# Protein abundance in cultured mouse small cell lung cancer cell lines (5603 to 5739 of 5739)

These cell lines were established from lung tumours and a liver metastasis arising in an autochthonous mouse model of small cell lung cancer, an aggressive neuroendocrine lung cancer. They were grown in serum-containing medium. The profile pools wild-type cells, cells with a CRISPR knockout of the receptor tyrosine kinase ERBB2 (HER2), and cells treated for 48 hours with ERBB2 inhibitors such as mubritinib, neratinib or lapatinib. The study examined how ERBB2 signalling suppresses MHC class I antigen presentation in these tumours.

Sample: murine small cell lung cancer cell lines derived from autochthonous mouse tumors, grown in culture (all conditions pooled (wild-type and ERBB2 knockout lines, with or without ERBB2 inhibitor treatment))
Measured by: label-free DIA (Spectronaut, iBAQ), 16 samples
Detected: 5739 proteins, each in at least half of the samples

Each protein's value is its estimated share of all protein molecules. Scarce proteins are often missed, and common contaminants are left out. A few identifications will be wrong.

Ksr1 Kinase suppressor of Ras 1	0.19 ppm
Dock3 Dedicator of cytokinesis protein 3	0.19 ppm
Zmym4 Zinc finger MYM-type protein 4	0.19 ppm
Cgas Cyclic GMP-AMP synthase	0.18 ppm
Shank2 SH3 and multiple ankyrin repeat domains protein 2	0.18 ppm
Cfb Complement factor B	0.18 ppm
Fut11 GDP-fucose protein O-fucosyltransferase 4	0.18 ppm
Dennd11 DENN domain-containing protein 11	0.18 ppm
Mpzl2 Myelin protein zero-like protein 2	0.17 ppm
Abhd2 Monoacylglycerol lipase ABHD2	0.17 ppm
Mycbp2 E3 ubiquitin-protein ligase MYCBP2	0.17 ppm
Plch1 1-phosphatidylinositol 4,5-bisphosphate phosphodiesterase eta-1	0.17 ppm
Ice2 Little elongation complex subunit 2	0.17 ppm
Patz1 POZ (BTB) and AT hook-containing zinc finger 1	0.17 ppm
Znf668 Zinc finger protein 668	0.17 ppm
Lcmt2 tRNA wybutosine-synthesizing protein 4	0.17 ppm
Fbxl8 F-box/LRR-repeat protein 8	0.17 ppm
Iqsec1 IQ motif and SEC7 domain-containing protein 1	0.17 ppm
Als2 Alsin	0.17 ppm
Lrrc8d Volume-regulated anion channel subunit LRRC8D	0.17 ppm
Phykpl 5-phosphohydroxy-L-lysine phospho-lyase	0.16 ppm
Pomt1 Protein O-mannosyl-transferase 1	0.16 ppm
Radil Ras-associating and dilute domain-containing protein	0.16 ppm
Cab39l Calcium-binding protein 39-like	0.16 ppm
Kptn KICSTOR complex protein kaptin	0.16 ppm
Nufip1 FMR1-interacting protein NUFIP1	0.16 ppm
Ext1 Exostosin-1	0.16 ppm
Guf1 Translation factor Guf1, mitochondrial	0.16 ppm
Rgl2 Ral guanine nucleotide dissociation stimulator-like 2	0.16 ppm
Kdm5c Lysine-specific demethylase 5C	0.16 ppm
Srcin1 SRC kinase signaling inhibitor 1	0.15 ppm
Rab24 Ras-related protein Rab-24	0.15 ppm
Rrn3 RNA polymerase I-specific transcription initiation factor RRN3	0.15 ppm
Ncoa2 Nuclear receptor coactivator 2	0.15 ppm
Syde1 Rho GTPase-activating protein SYDE1	0.15 ppm
Tdrd7 Tudor domain-containing protein 7	0.15 ppm
Jmy Junction-mediating and -regulatory protein	0.15 ppm
B4galnt1 Beta-1,4 N-acetylgalactosaminyltransferase 1	0.15 ppm
Capn7 Calpain-7	0.15 ppm
Pars2 Probable proline--tRNA ligase, mitochondrial	0.15 ppm
Fanci Fanconi anemia group I protein homolog	0.15 ppm
Magi1 Membrane-associated guanylate kinase, WW and PDZ domain-containing protein 1	0.14 ppm
Atg4a Cysteine protease ATG4A	0.14 ppm
Znf654 Zinc finger protein 654	0.14 ppm
Kif13a Kinesin-like protein KIF13A	0.14 ppm
Wdfy3 WD repeat and FYVE domain-containing protein 3	0.14 ppm
Snx33 Sorting nexin-33	0.14 ppm
Prag1 Inactive tyrosine-protein kinase PRAG1	0.14 ppm
Syne1 Nesprin-1	0.14 ppm
Orc2 Origin recognition complex subunit 2	0.13 ppm
Nktr NK-tumor recognition protein	0.13 ppm
Tut4 Terminal uridylyltransferase 4	0.13 ppm
Klhl11 Kelch-like protein 11	0.13 ppm
Abtb3 Ankyrin repeat- and BTB/POZ domain-containing protein 3	0.13 ppm
Rtel1 Regulator of telomere elongation helicase 1	0.13 ppm
Tenm2 Teneurin-2	0.13 ppm
Ice1 Little elongation complex subunit 1	0.12 ppm
Lrp2 Low-density lipoprotein receptor-related protein 2	0.12 ppm
Qser1 Glutamine and serine-rich protein 1	0.12 ppm
Kif16b Kinesin-like protein KIF16B	0.12 ppm
Atp6v0a4 V-type proton ATPase 116 kDa subunit a 4	0.12 ppm
Mtr Methionine synthase	0.12 ppm
Iap IgE-binding protein	0.12 ppm
Ino80 Chromatin-remodeling ATPase INO80	0.12 ppm
Fignl1 Fidgetin-like protein 1	0.11 ppm
Znf431 Zinc finger protein 431	0.11 ppm
Ttn Titin	0.11 ppm
Cntrl Centriolin	0.11 ppm
Lrrc41 Leucine-rich repeat-containing protein 41	0.11 ppm
Atp9a Probable phospholipid-transporting ATPase IIA	0.11 ppm
Kmt2b Histone-lysine N-methyltransferase 2B	0.11 ppm
Pi4ka Phosphatidylinositol 4-kinase alpha	0.1 ppm
Sash1 SAM and SH3 domain-containing protein 1	0.1 ppm
Dennd6a Protein DENND6A	0.1 ppm
Ccny Cyclin-Y	0.1 ppm
Usp45 Ubiquitin carboxyl-terminal hydrolase 45	0.1 ppm
Znf574 Zinc finger protein 574	0.1 ppm
Kmt2d Histone-lysine N-methyltransferase 2D	0.1 ppm
Ttf1 Transcription termination factor 1	0.1 ppm
Il6st Interleukin-6 receptor subunit beta	0.1 ppm
Csmd1 CUB and sushi domain-containing protein 1	0.098 ppm
Atf7ip Activating transcription factor 7-interacting protein 1	0.097 ppm
Armh3 Armadillo-like helical domain-containing protein 3	0.095 ppm
Odf2 Outer dense fiber protein 2	0.092 ppm
Tmlhe Trimethyllysine dioxygenase, mitochondrial	0.089 ppm
Eif2ak3 Eukaryotic translation initiation factor 2-alpha kinase 3	0.083 ppm
Fgd1 FYVE, RhoGEF and PH domain-containing protein 1	0.082 ppm
Hace1 E3 ubiquitin-protein ligase HACE1	0.082 ppm
Baz2b Bromodomain adjacent to zinc finger domain protein 2B	0.081 ppm
Fam120b Constitutive coactivator of peroxisome proliferator-activated receptor gamma	0.081 ppm
Rab6b Ras-related protein Rab-6B	0.08 ppm
Dnaaf9 Dynein axonemal assembly factor 9	0.08 ppm
Ap5z1 AP-5 complex subunit zeta-1	0.078 ppm
Epc2 Enhancer of polycomb homolog 2	0.077 ppm
Atr Serine/threonine-protein kinase ATR	0.076 ppm
Arap2 Arf-GAP with Rho-GAP domain, ANK repeat and PH domain-containing protein 2	0.075 ppm
Adam8 Disintegrin and metalloproteinase domain-containing protein 8	0.071 ppm
Fmod Fibromodulin	0.071 ppm
Pick1 PRKCA-binding protein	0.067 ppm
Hira Protein HIRA	0.066 ppm
Ipo13 Importin-13	0.065 ppm
Znf592 Zinc finger protein 592	0.063 ppm
Ngly1 Peptide-N(4)-(N-acetyl-beta-glucosaminyl)asparagine amidase	0.06 ppm
Coq8b Atypical kinase COQ8B, mitochondrial	0.056 ppm
Pomt2 Protein O-mannosyl-transferase 2	0.056 ppm
Mical1 [F-actin]-monooxygenase MICAL1	0.056 ppm
Acot10 Acyl-coenzyme A thioesterase 10, mitochondrial	0.055 ppm
Tubgcp6 Gamma-tubulin complex component 6	0.053 ppm
Lztr1 Leucine-zipper-like transcriptional regulator 1	0.052 ppm
Ankrd27 Ankyrin repeat domain-containing protein 27	0.051 ppm
Dph7 Diphthine methyltransferase	0.05 ppm
Atrn Attractin	0.048 ppm
Adck5 Uncharacterized aarF domain-containing protein kinase 5	0.048 ppm
Zfp37 Zinc finger protein 37	0.047 ppm
Prr12 Proline-rich protein 12	0.044 ppm
Wee1 Wee1-like protein kinase	0.044 ppm
Wrn Bifunctional 3'-5' exonuclease/ATP-dependent helicase WRN	0.044 ppm
Mtmr4 Phosphatidylinositol-3,5-bisphosphate 3-phosphatase MTMR4	0.043 ppm
Ambra1 Activating molecule in BECN1-regulated autophagy protein 1	0.043 ppm
Arhgef12 Rho guanine nucleotide exchange factor 12	0.041 ppm
Vps13b Intermembrane lipid transfer protein VPS13B	0.041 ppm
Dgke Diacylglycerol kinase epsilon	0.041 ppm
Kmt2a Histone-lysine N-methyltransferase 2A	0.04 ppm
Ttc28 Tetratricopeptide repeat protein 28	0.039 ppm
Dtx4 E3 ubiquitin-protein ligase DTX4	0.034 ppm
Scyl3 Protein-associating with the carboxyl-terminal domain of ezrin	0.034 ppm
Arhgap11a Rho GTPase-activating protein 11A	0.034 ppm
Fanca Fanconi anemia group A protein homolog	0.03 ppm
Sema3e Semaphorin-3E	0.027 ppm
Pdss1 All trans-polyprenyl-diphosphate synthase PDSS1	0.025 ppm
Nsd1 Histone-lysine N-methyltransferase, H3 lysine-36 specific	0.023 ppm
Vps8 Vacuolar protein sorting-associated protein 8 homolog	0.023 ppm
Dna2 DNA replication ATP-dependent helicase/nuclease DNA2	0.022 ppm
Inpp5e Phosphatidylinositol polyphosphate 5-phosphatase type IV	0.021 ppm
Snx14 Sorting nexin-14	0.016 ppm
Recql4 ATP-dependent DNA helicase Q4	0.013 ppm
Dhx40 Probable ATP-dependent RNA helicase DHX40	0.0059 ppm